Title: Proteome of human normal lung tissue adjacent to non-small cell lung cancer (1 to 240 of 3365)

Lung tissue taken next to resected non-small cell lung cancers, and regarded as non-tumour, was homogenised in detergent buffer and analysed by label-free mass spectrometry. It serves as a control for comparison with the tumours. Lung is highly vascular, so blood and plasma proteins are expected in whole-tissue lysates.

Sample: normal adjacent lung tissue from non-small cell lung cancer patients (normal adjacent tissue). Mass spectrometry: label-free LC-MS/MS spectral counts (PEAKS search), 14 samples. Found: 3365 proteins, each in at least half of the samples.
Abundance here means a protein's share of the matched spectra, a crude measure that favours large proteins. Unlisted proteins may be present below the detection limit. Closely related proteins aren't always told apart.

HBA1 (Hemoglobin subunit alpha) [P69905]: 4.1%; HBB (Hemoglobin subunit beta) [P68871]: 4.1%; ACTB (Actin, cytoplasmic 1) [P60709]: 1.9%; AHNAK (Neuroblast differentiation-associated protein AHNAK) [Q09666]: 1.2%; VIM (Vimentin) [P08670]: 1%; C3 (Complement C3) [P01024]: 0.91%; FLNA (Filamin-A) [P21333]: 0.88%; TF (Serotransferrin) [P02787]: 0.78%; SERPINA1 (Alpha-1-antitrypsin) [P01009]: 0.75%; GAPDH (Glyceraldehyde-3-phosphate dehydrogenase) [P04406]: 0.66%; A2M (Alpha-2-macroglobulin) [P01023]: 0.61%; TUBB (Tubulin beta chain) [P07437]: 0.57%; SPTAN1 (Spectrin alpha chain, non-erythrocytic 1) [Q13813]: 0.57%; TLN1 (Talin-1) [Q9Y490]: 0.51%; SPTBN1 (Spectrin beta chain, non-erythrocytic 1) [Q01082]: 0.51%; PLEC (Plectin) [Q15149]: 0.51%; ACTA2 (Actin, aortic smooth muscle) [P62736]: 0.45%, found in 13 of 14.
APOB (Apolipoprotein B-100) [P04114]: 0.44%; ADH1B (All-trans-retinol dehydrogenase [NAD(+)] ADH1B) [P00325]: 0.44%; DYNC1H1 (Cytoplasmic dynein 1 heavy chain 1) [Q14204]: 0.43%; HBD (Hemoglobin subunit delta) [P02042]: 0.42%; HP (Haptoglobin) [P00738]: 0.41%; CA1 (Carbonic anhydrase 1) [P00915]: 0.41%; ENO1 (Alpha-enolase) [P06733]: 0.4%; ANXA2 (Annexin A2) [P07355]: 0.4%; TUBA1B (Tubulin alpha-1B chain) [P68363]: 0.4%; FGB (Fibrinogen beta chain) [P02675]: 0.37%; ACTN4 (Alpha-actinin-4) [O43707]: 0.35%; CLTC (Clathrin heavy chain 1) [Q00610]: 0.34%; AOC3 (Amine oxidase [copper-containing] 3) [Q16853]: 0.32%; MACF1 (Microtubule-actin cross-linking factor 1, isoforms 1/2/3/4/5) [Q9UPN3]: 0.31%; COL6A3 (Collagen alpha-3(VI) chain) [P12111]: 0.3%; IQGAP1 (Ras GTPase-activating-like protein IQGAP1) [P46940]: 0.29%; C4B (Complement C4-B) [P0C0L5]: 0.29%.
FLNB (Filamin-B) [O75369]: 0.29%; VCL (Vinculin) [P18206]: 0.29%; EHD2 (EH domain-containing protein 2) [Q9NZN4]: 0.28%; PPIA (Peptidyl-prolyl cis-trans isomerase A) [P62937]: 0.28%; DPYSL2 (Dihydropyrimidinase-related protein 2) [Q16555]: 0.28%; HPX (Hemopexin) [P02790]: 0.27%; SPTA1 (Spectrin alpha chain, erythrocytic 1) [P02549]: 0.27%; PRDX2 (Peroxiredoxin-2) [P32119]: 0.27%; APOA1 (Apolipoprotein A-I) [P02647]: 0.26%; ATP5F1B (ATP synthase F(1) complex subunit beta, mitochondrial) [P06576]: 0.26%; MSN (Moesin) [P26038]: 0.24%; CP (Ceruloplasmin) [P00450]: 0.24%; EEF1A1 (Elongation factor 1-alpha 1) [P68104]: 0.24%; MYH9 (Myosin-9) [P35579]: 0.23%; FGG (Fibrinogen gamma chain) [P02679]: 0.23%; BLVRB (Flavin reductase (NADPH)) [P30043]: 0.22%; LMNA (Prelamin-A/C) [P02545]: 0.22%.
PKM (Pyruvate kinase PKM) [P14618]: 0.22%; MYH11 (Myosin-11) [P35749]: 0.21%; ANXA6 (Annexin A6) [P08133]: 0.21%; SPTB (Spectrin beta chain, erythrocytic) [P11277]: 0.21%; CFH (Complement factor H) [P08603]: 0.21%; HSP90B1 (Endoplasmin) [P14625]: 0.21%; HSP90AB1 (Heat shock protein HSP 90-beta) [P08238]: 0.2%; ANXA5 (Annexin A5) [P08758]: 0.19%; LCP1 (Plastin-2) [P13796]: 0.19%; UBA1 (Ubiquitin-like modifier-activating enzyme 1) [P22314]: 0.19%; COL14A1 (Collagen alpha-1(XIV) chain) [Q05707]: 0.19%; PGK1 (Phosphoglycerate kinase 1) [P00558]: 0.18%; VCP (Transitional endoplasmic reticulum ATPase) [P55072]: 0.18%; FASN (Fatty acid synthase) [P49327]: 0.18%; ACTN1 (Alpha-actinin-1) [P12814]: 0.17%; MYLK (Myosin light chain kinase, smooth muscle) [Q15746]: 0.17%; FN1 (Fibronectin) [P02751]: 0.17%.
YWHAE (14-3-3 protein epsilon) [P62258]: 0.17%, found in 13 of 14; SELENBP1 (Methanethiol oxidase) [Q13228]: 0.17%; CAT (Catalase) [P04040]: 0.17%; TGM2 (Protein-glutamine gamma-glutamyltransferase 2) [P21980]: 0.16%; AKAP12 (A-kinase anchor protein 12) [Q02952]: 0.16%; ALDOA (Fructose-bisphosphate aldolase A) [P04075]: 0.16%; LRP1 (Prolow-density lipoprotein receptor-related protein 1) [Q07954]: 0.16%; TNS1 (Tensin-1) [Q9HBL0]: 0.16%; GSTP1 (Glutathione S-transferase P) [P09211]: 0.16%; TKT (Transketolase) [P29401]: 0.16%; GSN (Gelsolin) [P06396]: 0.16%; MYOF (Myoferlin) [Q9NZM1]: 0.16%; HSPA8 (Heat shock cognate 71 kDa protein) [P11142]: 0.16%; ANXA1 (Annexin A1) [P04083]: 0.16%; UTRN (Utrophin) [P46939]: 0.16%; SLC4A1 (Band 3 anion transport protein) [P02730]: 0.16%; EEF2 (Elongation factor 2) [P13639]: 0.15%.
HSPA1A/HSPA1B (Heat shock 70 kDa protein 1A) [P0DMV8]: 0.15%; IGHA1 (Immunoglobulin heavy constant alpha 1) [P01876]: 0.15%; PRDX6 (Peroxiredoxin-6) [P30041]: 0.15%; CTSD (Cathepsin D) [P07339]: 0.15%; PPL (Periplakin) [O60437]: 0.15%; ANK1 (Ankyrin-1) [P16157]: 0.15%; FGA (Fibrinogen alpha chain) [P02671]: 0.15%; HSP90AA1 (Heat shock protein HSP 90-alpha) [P07900]: 0.14%; HSPD1 (60 kDa heat shock protein, mitochondrial) [P10809]: 0.14%; ATP5F1A (ATP synthase F(1) complex subunit alpha, mitochondrial) [P25705]: 0.14%; LTA4H (Leukotriene A-4 hydrolase) [P09960]: 0.14%; GC (Vitamin D-binding protein) [P02774]: 0.14%; PDIA3 (Protein disulfide-isomerase A3) [P30101]: 0.14%; TAGLN (Transgelin) [Q01995]: 0.14%; SERPINA3 (Alpha-1-antichymotrypsin) [P01011]: 0.14%; CFL1 (Cofilin-1) [P23528]: 0.14%; TPI1 (Triosephosphate isomerase) [P60174]: 0.14%.
CES1 (Liver carboxylesterase 1) [P23141]: 0.14%; P4HB (Protein disulfide-isomerase) [P07237]: 0.14%; HSPA5 (Endoplasmic reticulum chaperone BiP) [P11021]: 0.14%; CAVIN1 (Caveolae-associated protein 1) [Q6NZI2]: 0.13%; PRKDC (DNA-dependent protein kinase catalytic subunit) [P78527]: 0.13%; EHD1 (EH domain-containing protein 1) [Q9H4M9]: 0.13%; SERPINC1 (Antithrombin-III) [P01008]: 0.13%; S100A8 (Protein S100-A8) [P05109]: 0.13%, found in 12 of 14; GANAB (Neutral alpha-glucosidase AB) [Q14697]: 0.13%; VAT1 (Synaptic vesicle membrane protein VAT-1 homolog) [Q99536]: 0.13%, found in 13 of 14; HADHA (Trifunctional enzyme subunit alpha, mitochondrial) [P40939]: 0.13%; COL12A1 (Collagen alpha-1(XII) chain) [Q99715]: 0.12%; ALDH1A1 (Aldehyde dehydrogenase 1A1) [P00352]: 0.12%; GDI2 (Rab GDP dissociation inhibitor beta) [P50395]: 0.12%; TNXB (Tenascin-X) [P22105]: 0.12%; PLG (Plasminogen) [P00747]: 0.12%; MVP (Major vault protein) [Q14764]: 0.12%.
IGKC (Immunoglobulin kappa constant) [P01834]: 0.12%, found in 13 of 14; HSPG2 (Basement membrane-specific heparan sulfate proteoglycan core protein) [P98160]: 0.12%; KRT8 (Keratin, type II cytoskeletal 8) [P05787]: 0.12%; CALR (Calreticulin) [P27797]: 0.12%; ITIH4 (Inter-alpha-trypsin inhibitor heavy chain H4) [Q14624]: 0.12%; ALDH2 (Aldehyde dehydrogenase, mitochondrial) [P05091]: 0.12%; LDHB (L-lactate dehydrogenase B chain) [P07195]: 0.11%; ACO2 (Aconitate hydratase, mitochondrial) [Q99798]: 0.11%; SUSD2 (Sushi domain-containing protein 2) [Q9UGT4]: 0.11%; F13A1 (Coagulation factor XIII A chain) [P00488]: 0.11%; C5 (Complement C5) [P01031]: 0.11%; CAPN2 (Calpain-2 catalytic subunit) [P17655]: 0.11%; CAP1 (Adenylyl cyclase-associated protein 1) [Q01518]: 0.11%; LTF (Lactotransferrin) [P02788]: 0.11%; TTR (Transthyretin) [P02766]: 0.11%; PFN1 (Profilin-1) [P07737]: 0.11%; LAP3 (Cytosol aminopeptidase) [P28838]: 0.11%.
TAGLN2 (Transgelin-2) [P37802]: 0.11%; LUM (Lumican) [P51884]: 0.11%; PRDX1 (Peroxiredoxin-1) [Q06830]: 0.11%; FBLN1 (Fibulin-1) [P23142]: 0.11%; IGHM (Immunoglobulin heavy constant mu) [P01871]: 0.11%, found in 12 of 14; COL6A1 (Collagen alpha-1(VI) chain) [P12109]: 0.11%; HSD17B4 (Peroxisomal multifunctional enzyme type 2) [P51659]: 0.11%; S100A9 (Protein S100-A9) [P06702]: 0.1%; OGDH (2-oxoglutarate dehydrogenase complex component E1) [Q02218]: 0.1%; EVPL (Envoplakin) [Q92817]: 0.1%; CNDP2 (Cytosolic non-specific dipeptidase) [Q96KP4]: 0.1%; TPSB2/TPSAB1 (Tryptase beta-2) [P20231]: 0.1%, found in 13 of 14; PYGB (Glycogen phosphorylase, brain form) [P11216]: 0.1%; RNH1 (Ribonuclease inhibitor) [P13489]: 0.1%, found in 13 of 14; PLS3 (Plastin-3) [P13797]: 0.1%; CA2 (Carbonic anhydrase 2) [P00918]: 0.1%; MYO1C (Unconventional myosin-Ic) [O00159]: 0.1%.
F2 (Prothrombin) [P00734]: 0.1%; GNAI2 (Guanine nucleotide-binding protein G(i) subunit alpha-2) [P04899]: 0.1%; IGHG3 (Immunoglobulin heavy constant gamma 3) [P01860]: 0.1%, found in 13 of 14; NUMA1 (Nuclear mitotic apparatus protein 1) [Q14980]: 0.099%; PRELP (Prolargin) [P51888]: 0.099%, found in 13 of 14; FLNC (Filamin-C) [Q14315]: 0.098%; AGER (Advanced glycosylation end product-specific receptor) [Q15109]: 0.098%; PDIA4 (Protein disulfide-isomerase A4) [P13667]: 0.097%; CALM1/CALM2/CALM3 (Calmodulin-1) [P0DP23]: 0.096%, found in 13 of 14; GPI (Glucose-6-phosphate isomerase) [P06744]: 0.096%; WDR1 (WD repeat-containing protein 1) [O75083]: 0.096%; WARS1 (Tryptophan--tRNA ligase, cytoplasmic) [P23381]: 0.095%; SAMHD1 (Deoxynucleoside triphosphate triphosphohydrolase SAMHD1) [Q9Y3Z3]: 0.095%; VWF (von Willebrand factor) [P04275]: 0.095%; BCAM (Basal cell adhesion molecule) [P50895]: 0.094%, found in 13 of 14; ITGB1 (Integrin beta-1) [P05556]: 0.094%; AGRN (Agrin) [O00468]: 0.093%.
ITIH2 (Inter-alpha-trypsin inhibitor heavy chain H2) [P19823]: 0.093%; XRCC5 (X-ray repair cross-complementing protein 5) [P13010]: 0.093%; CAND1 (Cullin-associated NEDD8-dissociated protein 1) [Q86VP6]: 0.092%; CFB (Complement factor B) [P00751]: 0.092%; AHSG (Alpha-2-HS-glycoprotein) [P02765]: 0.091%, found in 13 of 14; ACTR3 (Actin-related protein 3) [P61158]: 0.091%, found in 12 of 14; DPYSL3 (Dihydropyrimidinase-related protein 3) [Q14195]: 0.091%; C4BPA (C4b-binding protein alpha chain) [P04003]: 0.091%; FERMT2 (Fermitin family homolog 2) [Q96AC1]: 0.091%; ESYT1 (Extended synaptotagmin-1) [Q9BSJ8]: 0.09%; CTNNA1 (Catenin alpha-1) [P35221]: 0.09%; FBN1 (Fibrillin-1) [P35555]: 0.089%; ANXA4 (Annexin A4) [P09525]: 0.089%; KRT19 (Keratin, type I cytoskeletal 19) [P08727]: 0.088%, found in 9 of 14; STOM (Stomatin) [P27105]: 0.088%; DCTN1 (Dynactin subunit 1) [Q14203]: 0.087%; EPRS1 (Bifunctional glutamate/proline--tRNA ligase) [P07814]: 0.087%.
PDCD6IP (Programmed cell death 6-interacting protein) [Q8WUM4]: 0.087%; SND1 (Staphylococcal nuclease domain-containing protein 1) [Q7KZF4]: 0.086%, found in 12 of 14; EPHX1 (Epoxide hydrolase 1) [P07099]: 0.085%; COPA (Coatomer subunit alpha) [P53621]: 0.085%; FBP1 (Fructose-1,6-bisphosphatase 1) [P09467]: 0.085%; VDAC1 (Non-selective voltage-gated ion channel VDAC1) [P21796]: 0.085%; CTNNB1 (Catenin beta-1) [P35222]: 0.085%; PPP2R1A (Serine/threonine-protein phosphatase 2A 65 kDa regulatory subunit A alpha isoform) [P30153]: 0.084%; KTN1 (Kinectin) [Q86UP2]: 0.084%; KRT18 (Keratin, type I cytoskeletal 18) [P05783]: 0.083%; NPEPPS (Puromycin-sensitive aminopeptidase) [P55786]: 0.083%; AP2B1 (AP-2 complex subunit beta) [P63010]: 0.083%; ITIH1 (Inter-alpha-trypsin inhibitor heavy chain H1) [P19827]: 0.083%; LDHA (L-lactate dehydrogenase A chain) [P00338]: 0.083%; RRBP1 (Ribosome-binding protein 1) [Q9P2E9]: 0.083%; ARHGDIB (Rho GDP-dissociation inhibitor 2) [P52566]: 0.083%, found in 13 of 14; RPN1 (Dolichyl-diphosphooligosaccharide--protein glycosyltransferase subunit 1) [P04843]: 0.083%.
LPP (Lipoma-preferred partner) [Q93052]: 0.082%; HNRNPA2B1 (Heterogeneous nuclear ribonucleoproteins A2/B1) [P22626]: 0.082%, found in 13 of 14; CAPN1 (Calpain-1 catalytic subunit) [P07384]: 0.081%; ATP1A1 (Sodium/potassium-transporting ATPase subunit alpha-1) [P05023]: 0.081%; A1BG (Alpha-1B-glycoprotein) [P04217]: 0.081%; CCT5 (T-complex protein 1 subunit epsilon) [P48643]: 0.081%; ACAA2 (3-ketoacyl-CoA thiolase, mitochondrial) [P42765]: 0.08%; CAVIN2 (Caveolae-associated protein 2) [O95810]: 0.08%; HSPA4 (Heat shock 70 kDa protein 4) [P34932]: 0.079%; XRCC6 (X-ray repair cross-complementing protein 6) [P12956]: 0.079%; EPB41L2 (Band 4.1-like protein 2) [O43491]: 0.079%; LMNB2 (Lamin-B2) [Q03252]: 0.078%; CAPNS1 (Calpain small subunit 1) [P04632]: 0.078%, found in 12 of 14; DES (Desmin) [P17661]: 0.077%; CLIC1 (Chloride intracellular channel protein 1) [O00299]: 0.076%; ALDH9A1 (4-trimethylaminobutyraldehyde dehydrogenase) [P49189]: 0.076%, found in 13 of 14; IMMT (MICOS complex subunit MIC60) [Q16891]: 0.076%.
RNPEP (Aminopeptidase B) [Q9H4A4]: 0.076%; CYB5R3 (NADH-cytochrome b5 reductase 3) [P00387]: 0.075%, found in 13 of 14; ANXA3 (Annexin A3) [P12429]: 0.075%; HADHB (Trifunctional enzyme subunit beta, mitochondrial) [P55084]: 0.075%; PSME1 (Proteasome activator complex subunit 1) [Q06323]: 0.075%; HSD17B10 (3-hydroxyacyl-CoA dehydrogenase type-2) [Q99714]: 0.075%, found in 13 of 14; UGGT1 (UDP-glucose:glycoprotein glucosyltransferase 1) [Q9NYU2]: 0.075%; YWHAZ (14-3-3 protein zeta/delta) [P63104]: 0.075%; HNRNPK (Heterogeneous nuclear ribonucleoprotein K) [P61978]: 0.074%; CANX (Calnexin) [P27824]: 0.074%; LMO7 (LIM domain only protein 7) [Q8WWI1]: 0.074%; SOD2 (Superoxide dismutase [Mn], mitochondrial) [P04179]: 0.074%, found in 11 of 14; COPB1 (Coatomer subunit beta) [P53618]: 0.074%; HSPA9 (Stress-70 protein, mitochondrial) [P38646]: 0.074%; PPA1 (Inorganic pyrophosphatase) [Q15181]: 0.073%, found in 12 of 14; PNP (Purine nucleoside phosphorylase) [P00491]: 0.073%, found in 13 of 14; COPG1 (Coatomer subunit gamma-1) [Q9Y678]: 0.073%.
SFTPA2 (Pulmonary surfactant-associated protein A2) [Q8IWL1]: 0.073%, found in 11 of 14; DHX9 (ATP-dependent RNA helicase A) [Q08211]: 0.073%.

Haemoglobin alpha and beta lead the list, and red-cell proteins (haemoglobin delta, carbonic anhydrase 1, erythrocyte spectrin, peroxiredoxin-2, flavin reductase) and plasma proteins (complement C3, transferrin, alpha-1-antitrypsin, alpha-2-macroglobulin, haptoglobin, fibrinogen, hemopexin) are prominent, reflecting the blood held in lung. ADH1B and the copper amine oxidase AOC3 point to the tissue's own stromal, vascular and adipocyte cells. Because values are spectral counts, large proteins such as AHNAK, plectin and dynein heavy chain rank higher than their molar amounts would justify.